== Escherichia coli Translation initiation factor IF-2 (infB) ==

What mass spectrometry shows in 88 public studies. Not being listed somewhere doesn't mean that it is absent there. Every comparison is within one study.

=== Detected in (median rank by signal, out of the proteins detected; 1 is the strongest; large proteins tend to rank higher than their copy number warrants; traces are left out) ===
• cultured cells (Escherichia coli with Escherichia virus T7) [rank 40 of 2700 (1 study)]
• cultured cells (Escherichia coli with Piromyces finnis) [rank 63 of 1600 (1 study)]
• cultured cells (Escherichia coli with Eggerthella lenta) [rank 90 of 1300 (1 study)]
• cultured cells [rank 100 of 1600 (71 studies, middle half 59 to 160)]
• cultured cells (Escherichia coli with Escherichia phage hildybeyeler) [rank 170 of 2400 (1 study)]
• biofilm [rank 160 of 2100 (2 studies, 140 to 180)]
• adhered cells [rank 350 of 1000 (1 study)]
• SNU-C5 cells (Homo sapiens with Escherichia coli) [rank 2200 of 9100 (1 study)]

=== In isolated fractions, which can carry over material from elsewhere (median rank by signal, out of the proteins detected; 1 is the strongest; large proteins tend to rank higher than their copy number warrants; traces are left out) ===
• cultured cells, OOPS interphase [rank 10 of 1100 (1 study)]
• cultured cells, membrane vesicles, gradient fraction 8 [rank 35 of 2000 (1 study)]
• cultured cells, membrane vesicles, gradient fraction 11 [rank 37 of 1900 (1 study)]
• cultured cells, membrane vesicles [rank 38 of 1500 (1 study)]
• cultured cells, membrane vesicles, gradient fraction 10 [rank 36 of 1100 (1 study)]
• colony biofilm, outer membrane and extracellular matrix [rank 28 of 610 (1 study)]
• cultured cells, membrane vesicles, gradient fraction 7 [rank 59 of 2000 (1 study)]
• cultured cells, membranes [rank 73 of 2000 (1 study)]
• cultured cells, 20S particles [rank 60 of 1100 (1 study)]
• culture medium (Escherichia phage lambda with Escherichia coli) [rank 70 of 1500 (1 study)]
• cultured cells, 30S ribosomal particles [rank 70 of 1000 (1 study)]
• cultured cells, membrane vesicles, gradient fraction 6 [rank 110 of 2000 (1 study)]
• cultured cells, 40S particles [rank 88 of 1000 (1 study)]
• cultured cells, ribosomes [rank 72 of 660 (1 study)]
• cultured cells, Tris-soluble fraction [rank 83 of 830 (1 study)]
• cultured cells, insoluble fraction [rank 130 of 1500 (4 studies, 64 to 280)]
• cultured cells, membrane vesicles, gradient fraction 5 [rank 160 of 2000 (1 study)]
• cultured cells, inclusion bodies [rank 120 of 1100 (1 study)]
• cultured cells, soluble high molecular weight fraction [rank 160 of 1800 (1 study)]
• cultured cells, 50S ribosomal particles [rank 110 of 860 (1 study)]
• cultured cells, protein aggregates [rank 190 of 2400 (1 study)]
• cultured cells, membrane vesicles, gradient fraction 3 [rank 160 of 1600 (1 study)]
• cultured cells, membrane vesicles, gradient fraction 4 [rank 200 of 2000 (1 study)]
• cultured cells, soluble fraction [rank 210 of 2100 (1 study)]
• cultured cells, 50S ribosomal subunits [rank 130 of 560 (1 study)]
• cultured cells, Tris/Triton X-100-soluble fraction [rank 200 of 820 (1 study)]

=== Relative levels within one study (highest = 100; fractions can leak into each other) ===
• fractions of cultured cells: membrane vesicles, gradient fraction 8 100, membrane vesicles 96, membrane vesicles, gradient fraction 11 93, membrane vesicles, gradient fraction 10 89, down to membrane vesicles, gradient fraction 4 42
• fractions of cultured cells: Tris-soluble fraction 100, Tris/Triton X-100-soluble fraction 56, Tris/SDS-soluble fraction 37

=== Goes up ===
• Escherichia coli K-12 cells | editing-deficient IleRS vs wild-type IleRS, both with clpB deletion and valine added | 1.6-fold (n=4)
• Escherichia coli K-12 cells | editing-deficient IleRS vs wild-type IleRS, both with clpB deletion and norvaline added | 1.5-fold (n=4)
• Escherichia coli K-12 cells | valine added vs no addition, editing-deficient IleRS with clpB deletion | 1.6-fold (n=4)
• Escherichia coli K-12 cells growing in LB | 90 min outgrowth vs stationary phase (0 min) | 2.4-fold (n=2)
• Escherichia coli MG1655 cultures grown to mid-log phase | rpoB H526Y mutant vs wild type | 2.1-fold (n=3)
• Escherichia coli ATCC 25922 cells grown in LB to early stationary phase | corramycin (0.125x MIC) vs DMSO | 1.5-fold (n=4)
• engineered formatotrophic Escherichia coli K4 strains carrying the mevalonate pathway plasmid | evolved K4Me1 vs K4e parental strain, during mevalonate production | 2.2-fold (n=4)
• engineered formatotrophic Escherichia coli K4 strains carrying the mevalonate pathway plasmid | evolved K4Me2 vs K4e parental strain, during mevalonate production | 2.1-fold (n=4)
• Escherichia coli cells grown in M9 minimal medium | glucose plus casamino acids vs glucose only, strain LY177 | 1.6-fold (n=3)
• human SNU-C5 colorectal cancer cells | EPEC-0 infection (2 h) vs uninfected | 7-fold (n=2)
• human SNU-C5 colorectal cancer cells | EPEC-1 infection (2 h) vs uninfected | 34-fold (n=2)
• human SNU-C5 colorectal cancer cells | EPEC-2 infection (2 h) vs uninfected | 27-fold (n=2)
• human SNU-C5 colorectal cancer cells | EPEC-1 TirAA infection (2 h) vs uninfected | 41-fold (n=2)

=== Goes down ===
• OOPS interphase (protein-RNA adducts) from UV-cross-linked Escherichia coli cells | RNase digestion vs no RNase | 1.6-fold (n=4)
• Escherichia coli cells grown in M9 minimal medium | strain LY177 vs strain BW25113, both in glucose | 1.8-fold (n=3)

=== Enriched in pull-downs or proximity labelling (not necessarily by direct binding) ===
• anti-FLAG pull-downs from Escherichia coli K12 lysate with TEV elution | RpoB-SPA pull-down vs untagged K12 mock pull-down | 5.3-fold (n=3, technical repeats)

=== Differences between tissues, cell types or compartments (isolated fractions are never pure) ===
• Escherichia coli K-12 MG1655 cells grown in LB to early stationary phase | Tris/SDS-soluble fraction vs Tris-soluble fraction | 2.7-fold lower (n=3)